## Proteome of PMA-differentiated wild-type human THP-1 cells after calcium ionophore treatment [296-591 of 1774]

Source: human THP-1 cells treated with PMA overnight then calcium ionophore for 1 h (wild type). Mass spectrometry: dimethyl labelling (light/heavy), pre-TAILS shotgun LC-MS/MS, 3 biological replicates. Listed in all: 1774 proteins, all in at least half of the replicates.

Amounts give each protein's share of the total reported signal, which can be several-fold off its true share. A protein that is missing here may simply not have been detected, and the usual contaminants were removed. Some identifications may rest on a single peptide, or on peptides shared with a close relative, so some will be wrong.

gene	share (%)
RAB7A	0.052
CLTA	0.052
SRSF1	0.051
PAK2/PAK1	0.051
CORO1C	0.051
APRT	0.051
SDCBP	0.051
RPL38	0.051
KIAA1671	0.051
XRCC5	0.051
HNRNPA0	0.051
SRSF3	0.051
RPL12	0.05
RPL14	0.05
DDT/DDTL	0.05
RPL35A	0.05
CORO1B	0.05
SLC25A6/SLC25A31	0.05
GARS1	0.05
PGD	0.049
SAFB	0.049
YWHAE	0.049
PSMD2	0.049
ZYX	0.049
CAPN2	0.049
DHX15	0.049
NSF	0.049
ESYT1	0.048
LONP1	0.048
MYL1/MYL3	0.048
PRDX1	0.048
HDGF	0.047
RPL22	0.047
RPL9	0.047
PLEC	0.047
EIF4A3	0.047
ILF2	0.047
HNRNPR	0.047
CACYBP	0.046
RPL15	0.046
RTN4	0.046
NUCB2	0.046
RPL26L1/RPL26	0.046
PSMB4	0.046
IARS1	0.046
SUN2	0.046
TUFM	0.046
FCER1G	0.046
PEBP1	0.045
SUPT16H	0.045
NUCKS1	0.045
QARS1	0.045
SF3B3	0.045
RPS3A	0.045
PDAP1	0.044
RPS26/RPS26P11	0.044
EIF3J	0.044
UBE2D3	0.044
MTDH	0.044
DAZAP1	0.044
MATR3	0.044
PPP1CA	0.044
SRSF2	0.043
MMRN2	0.043
MCM7	0.043
PSMB1	0.043
EZR	0.043
RARS1	0.043
CCT5	0.042
CAND1	0.042
ATP6V1G1	0.042
FBL	0.042
RPLP0	0.042
H2BC13/H2BC14/H2BC15/…	0.042
DBNL	0.042
CALU	0.041
DNAJB11	0.041
SRSF6	0.041
PLIN3	0.041
MICAL1	0.04
PA2G4	0.04
CD63	0.04
RUVBL1	0.04
PCMT1	0.039
COLGALT1	0.039
EVL	0.039
COX5B	0.039
B2M	0.039
DDB1	0.039
UFC1	0.039
MRTO4	0.038
CYBA	0.038
RPS8	0.038
RPL21	0.038
PSMD13	0.038
LASP1	0.038
CCT6A/CCT6B	0.038
YWHAQ	0.038
TARS1/TARS3	0.038
EPRS1	0.038
EIF3E	0.037
SSBP1	0.037
EIF3A	0.037
EIF3D	0.037
RRS1	0.037
MCM2	0.037
RPS13	0.037
DST	0.037
EIF2S1	0.037
HMGN1	0.037
TMEM43	0.037
RBMX/RBMXL1/RBMXL2	0.037
SRSF7	0.037
FERMT1	0.037
ACO2	0.037
RPL3/RPL3L	0.037
CAPRIN1	0.037
ACIN1	0.037
LMNB2	0.036
EIF3C/EIF3CL	0.036
TBC1D1	0.036
VCL	0.036
TUBB6	0.036
ATIC	0.036
PRRC2C	0.036
PPM1G	0.036
PRDX3	0.036
APEX1	0.036
CAP1	0.035
GMPS	0.035
PSMD12	0.035
NARS1	0.035
PCBP2	0.035
PABPC4	0.035
PSMD11	0.035
LRRFIP1	0.034
PPP2R1A/PPP2R1B	0.034
PFKP	0.034
EIF2S2	0.034
PTGES3	0.034
VDAC1	0.034
ATP2A2/ATP2A1	0.034
SRP68	0.033
PHB1	0.033
SNRPE	0.033
CNPY2	0.033
CHCHD3	0.033
MYH10	0.033
CTSG	0.033
ATP5ME	0.033
RPS10	0.033
C1orf167	0.033
DNM2	0.033
CHD4/CHD5	0.033
IGF2BP2	0.033
TSN	0.033
G6PD	0.032
BZW1	0.032
HARS1	0.032
TPR	0.032
PPIF	0.032
GFPT1/GFPT2	0.032
BTF3	0.032
SNX3	0.032
HLA-B	0.032
MDH2	0.032
COPG1	0.032
SARS1	0.032
UQCRFS1/UQCRFS1P1	0.032
LGI3	0.032
PSME1	0.032
MAGOHB/MAGOH	0.031
SRP9	0.031
NUDCD3	0.031
PSMD3	0.031
PTPN6	0.031
RPL23	0.031
KARS1	0.031
CYB5R3	0.031
NME2P1	0.031
SMAP	0.031
TNPO1/TNPO2	0.031
SEPTIN2	0.031
CES1	0.031
RCN1	0.03
TOR1AIP1	0.03
NUP210	0.03
PSMC1	0.03
UGGT1	0.03
PSPC1	0.03
ARHGEF2	0.03
ATP6V1A	0.03
PRPF8	0.03
DECR1	0.03
NUMA1	0.03
ADH5	0.029
TMEM26	0.029
PSMC6	0.029
NAA15/NAA16	0.029
PNN	0.029
CD44	0.029
PRPF19	0.029
MBNL1	0.029
EIF1AX/EIF1AY	0.029
SNX5	0.029
PSMC3	0.029
DNAH8	0.029
ALYREF	0.029
IDH1	0.029
RAP1A	0.029
PYGL/PYGM	0.029
MYDGF	0.028
RPL24	0.028
DDX21/DDX50	0.028
COMT	0.028
TBCB	0.028
JPT2	0.028
KDM5C	0.028
SRRT	0.028
GLUD1/GLUD2	0.027
PABPN1/BCL2L2	0.027
DARS1	0.027
EIF3B	0.027
ABRACL	0.027
GAPDH	0.027
PSMC4	0.027
RBBP4	0.027
GNB2/LZTS2	0.027
MAN2B1	0.027
SEPTIN9	0.027
NUDT5	0.027
NAPA/NAPB	0.027
MCAM	0.026
SNRPA1	0.026
ARPC1B	0.026
MYO1F	0.026
RBX1	0.026
ACADM	0.026
ELAVL1	0.026
SH3BGRL3	0.026
GTF2I/GTF2IRD2	0.026
HM13	0.026
ATP5F1D	0.026
XRN2	0.026
CAPN1	0.026
DPYSL2/DPYSL3/CRMP1	0.026
SAP18	0.026
PSMA2	0.026
PLEK	0.026
UQCRB	0.026
CPT1C	0.026
TOP1	0.025
RPL17	0.025
FKBP1A	0.025
LAP3	0.025
TOMM22	0.025
ADSL	0.025
FABP4	0.025
HNRNPH3	0.025
MAT2B	0.025
RTCB	0.025
CTSS	0.025
U2AF2	0.025
NCOA3	0.025
PUF60	0.025
PSMD6	0.024
TRAP1	0.024
SCARB2	0.024
ALDH9A1	0.024
CNN2	0.024
CALM3/CALM2/CALM1	0.024
PFKL	0.024
SERPINH1	0.024
VAT1	0.024
VAMP8	0.024
CHI3L1	0.024
RNASET2	0.024
ETFA	0.024
RHOG	0.024
SF3A3	0.023
EIF4G2	0.023
RPN2	0.023
IMMT	0.023
RPS14	0.023
MTA2/MTA3	0.023
CAD	0.023
BTAF1	0.023
LCP2	0.023
SMARCA5	0.023
PPP6R1	0.023
DLD	0.023
ELOB	0.023
MCM6	0.023
ERLIN2	0.023
LSM6	0.023
ARPC3	0.022